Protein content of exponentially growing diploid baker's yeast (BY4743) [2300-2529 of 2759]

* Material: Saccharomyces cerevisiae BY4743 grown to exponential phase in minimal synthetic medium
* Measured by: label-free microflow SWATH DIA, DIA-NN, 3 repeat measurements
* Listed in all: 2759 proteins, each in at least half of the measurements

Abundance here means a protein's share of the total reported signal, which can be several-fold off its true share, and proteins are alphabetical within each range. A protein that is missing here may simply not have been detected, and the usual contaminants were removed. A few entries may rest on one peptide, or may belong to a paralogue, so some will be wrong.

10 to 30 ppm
AFG1; AGX1; AIM10; AIM34; AIM36; AIR2; ALB1; ALG1; ALG13; APA2; APL2; APS3; AQY3; ATG13; ATG20; ATG23; ATG3; ATG33; ATG4; AVL9; BEM4; BNA7; BNI5; BRF1; BUD6; CAB3; CAN1; CCL1.
CDC8; CHS1; CHS2; CHS7; CHZ1; CIA1; CLA4; COA4; COG8; COQ6; COS3/COS6/COS8/…; CPD1; CRZ1; CTR1; DFM1; DIP2; DPB2; DPB4; DPH2; DUO1; ECM31; EFR3; ERR1/ERR2; FAU1; FCF2; FKS3; FMP40; FPK1.
GAB1; GCG1; GPC1; GPN3; GUF1; HCA4; HEL2; HEM14; HER1; HPR1; HUA1; IES2; IKI1; IMP3; IRA2; IRR1; ISC1; JIP5; KAE1; KAP122; KCS1; KRE5; KSS1; LAC1; LCB5; LCP5; LNP1; MAM3.
MDL2; MET18; MET8; MGR1; MHR1; MIC12; MKS1; MLC2; MNR2; MPE1; MPT5; MRPL10; MRPL11; MRPL20; MRPL24; MRPL25; MRPL33; MRPL37; MRPL4; MSN2; MTF2; MTR10; NCE101; NCE102; NMA2; NRK1; NSG2; NUT2.
NYV1; OCH1; ODC1; PAN2; PBP2; PCF11; PDS5; PEA2; PEP8; PEX15; PFF1; PFK26; PHO2; PHO81; PLB2; PLP1; POL2; POL3; POM33; POS5; PPA2; PPH22; PRM8/PRM9; PTC4; PXL1; PXP2; QCR10; RAS1.
RCL1; REH1; RIO1; RIX1; RKM4; RKR1; RLF2; RMD9; ROD1; RPP1; RPS26B; RRF1; RRT2; RSA4; RSC30; RSE1; RTG3; RTT103; RXT3; SAP30; SAY1; SBH1; SCT1; SDA1; SED5; SEN1; SET2; SET5.
SFB2; SGD1; SGF73; SGV1; SKG3; SMD1; SNF5; SNT1; SNU23; SNU71; SNX4; SPC1; SPC25; SPT8; SRB6; SRP102; SSF2; SSL2; SSU72; STT4; SVP26; SWI6; TAE1; TAF1; TAF10; TCO89; TFA1; TFB1.
TGL3; TGL4; THO2; TRR2; TSC13; UBX2; UTP23; UTP25; VBA1; VBA4; VHS3; VPS24; VPS51; WTM2; YAF9; YAP3; YBR096W; YBR225W; YER034W; YGL159W; YGL185C; YGR126W; YHR122W; YLL032C; YLR419W; YMC2; YML082W; YML119W.
YMR310C; YOR385W; YOR389W/YPL277C; YRB30; YSC83; YTA7.